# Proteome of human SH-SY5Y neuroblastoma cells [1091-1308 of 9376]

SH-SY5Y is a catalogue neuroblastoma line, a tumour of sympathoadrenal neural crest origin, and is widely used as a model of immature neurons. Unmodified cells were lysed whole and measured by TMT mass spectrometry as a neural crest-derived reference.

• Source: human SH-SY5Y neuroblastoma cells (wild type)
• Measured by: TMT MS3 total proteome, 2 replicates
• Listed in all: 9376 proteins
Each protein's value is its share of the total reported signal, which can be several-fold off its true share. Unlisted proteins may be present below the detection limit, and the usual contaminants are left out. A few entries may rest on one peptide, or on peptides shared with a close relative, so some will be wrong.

rank,gene,abundance (%)
1091,CUL5,0.025
1092,ATAD3B,0.025
1093,PSMA4,0.025
1094,RPS20,0.025
1095,FBL,0.025
1096,RECQL,0.025
1097,MYCBP2,0.025
1098,HMBS,0.025
1099,HSD17B11,0.025
1100,MTDH,0.025
1101,SUPT5H,0.025
1102,COX6B1,0.025
1103,MRPS7,0.025
1104,LRP1,0.025
1105,RCOR3,0.025
1106,C19orf53,0.025
1107,GRB2,0.025
1108,SNAP25,0.025
1109,PTPA,0.025
1110,PAPSS1,0.025
1111,STMN4,0.025
1112,NRCAM,0.024
1113,CTNNA2,0.024
1114,IPO7,0.024
1115,PLEKHA6,0.024
1116,PDCD5,0.024
1117,HSPA4L,0.024
1118,XAB2,0.024
1119,STRBP,0.024
1120,GRIPAP1,0.024
1121,GNAS,0.024
1122,RPL22,0.024
1123,RAB2B,0.024
1124,ALDOC,0.024
1125,AGL,0.024
1126,EFL1,0.024
1127,SACS,0.024
1128,MAP1A,0.024
1129,TNPO3,0.024
1130,CNRIP1,0.024
1131,HNRNPF,0.024
1132,GIGYF2,0.024
1133,AKAP13,0.024
1134,TXNL4A,0.024
1135,KYAT3,0.024
1136,HNRNPA0,0.024
1137,FXR2,0.024
1138,MYL12B,0.024
1139,DNAJB6,0.024
1140,SMARCD2,0.024
1141,LAMB1,0.024
1142,PCK2,0.024
1143,RPL11,0.024
1144,ACADVL,0.024
1145,DDX50,0.024
1146,SEPTIN5,0.024
1147,ACSL1,0.024
1148,TJP1,0.024
1149,PLRG1,0.024
1150,IMPDH1,0.024
1151,SEPTIN8,0.024
1152,EXOC1,0.024
1153,POLR3A,0.024
1154,AKT3,0.024
1155,PDCD4,0.024
1156,SWAP70,0.024
1157,CHD1,0.024
1158,DNM1,0.024
1159,DNAJC12,0.024
1160,LGALS1,0.024
1161,SH3PXD2B,0.024
1162,CTR9,0.024
1163,CSTF3,0.024
1164,MRPL39,0.024
1165,LANCL1,0.024
1166,KIF11,0.024
1167,L1CAM,0.024
1168,G3BP2,0.024
1169,MRPL58,0.024
1170,BYSL,0.024
1171,EXOC8,0.024
1172,CPT2,0.024
1173,GOT1,0.024
1174,NUDCD1,0.024
1175,FIP1L1,0.024
1176,GATD3,0.023
1177,PPM1A,0.023
1178,BMS1,0.023
1179,PCNP,0.023
1180,DNAJC13,0.023
1181,PHF6,0.023
1182,CAPZA1,0.023
1183,RPL26L1,0.023
1184,UPF3B,0.023
1185,ATXN2L,0.023
1186,IGF2BP3,0.023
1187,EEFSEC,0.023
1188,ABCE1,0.023
1189,FUBP3,0.023
1190,PIK3C2A,0.023
1191,MRPL3,0.023
1192,MRPS22,0.023
1193,ARHGAP1,0.023
1194,MPHOSPH10,0.023
1195,CNPY3,0.023
1196,PSMC6,0.023
1197,MRPL37,0.023
1198,SUN1,0.023
1199,RNF213,0.023
1200,NUP160,0.023
1201,PPP1R7,0.023
1202,DCAF1,0.023
1203,RAB1A,0.023
1204,MRPL15,0.023
1205,PSMB1,0.023
1206,YWHAQ,0.023
1207,CAPZB,0.023
1208,VDAC2,0.023
1209,WDR18,0.023
1210,PSAP,0.023
1211,DYNC1LI2,0.023
1212,PIN1,0.023
1213,VPS29,0.023
1214,RBMX,0.023
1215,SCFD1,0.023
1216,USP11,0.023
1217,CPNE1,0.023
1218,PSMC5,0.023
1219,CARM1,0.023
1220,SMN1,0.023
1221,ERP44,0.023
1222,GIT1,0.023
1223,KMT2A,0.023
1224,ATP6V1E1,0.023
1225,SEC63,0.023
1226,TTN,0.023
1227,HPCAL1,0.023
1228,KRR1,0.023
1229,HSPA12A,0.023
1230,LSM6,0.023
1231,YTHDC1,0.023
1232,C9orf78,0.023
1233,BROX,0.023
1234,USP14,0.023
1235,RBM27,0.023
1236,SUMO3,0.023
1237,MORC2,0.023
1238,ACTR1B,0.023
1239,HINT1,0.023
1240,RBFOX2,0.023
1241,WAPL,0.023
1242,UTP6,0.023
1243,SEPTIN6,0.023
1244,CKAP4,0.022
1245,PGM3,0.022
1246,PPP2CB,0.022
1247,EIF1AY,0.022
1248,NDUFA4,0.022
1249,RBBP7,0.022
1250,NUP107,0.022
1251,ROCK2,0.022
1252,UBE2V1,0.022
1253,CTNNBL1,0.022
1254,PFDN1,0.022
1255,KNTC1,0.022
1256,TRIR,0.022
1257,GNB2,0.022
1258,DCAF13,0.022
1259,CHERP,0.022
1260,RTF1,0.022
1261,ZMYM4,0.022
1262,TPM2,0.022
1263,RABL6,0.022
1264,FUS,0.022
1265,VPS26A,0.022
1266,ARID4B,0.022
1267,NUP37,0.022
1268,SMARCAD1,0.022
1269,PPT1,0.022
1270,WBP2,0.022
1271,NOL6,0.022
1272,CYGB,0.022
1273,CNN3,0.022
1274,MTX2,0.022
1275,PTK7,0.022
1276,CBR1,0.022
1277,ZC3HAV1,0.022
1278,NUDT21,0.022
1279,CD2BP2,0.022
1280,AP3B1,0.022
1281,PPP1R10,0.022
1282,GGPS1,0.022
1283,GPS1,0.022
1284,OGDH,0.022
1285,TBCB,0.022
1286,WDR36,0.022
1287,UBQLN4,0.022
1288,ZKSCAN1,0.022
1289,SACM1L,0.022
1290,NAA25,0.022
1291,GNL2,0.022
1292,PITPNA,0.022
1293,GNAI2,0.022
1294,HMGA1,0.022
1295,TXNDC17,0.022
1296,CDK1,0.022
1297,CHD3,0.022
1298,TARDBP,0.022
1299,HSPB1,0.022
1300,DARS2,0.022
1301,BRD3,0.022
1302,MAPT,0.022
1303,FKBP8,0.022
1304,LCLAT1,0.022
1305,ZC3H4,0.022
1306,TXNDC5,0.022
1307,RPS6KA5,0.022
1308,CHCHD3,0.022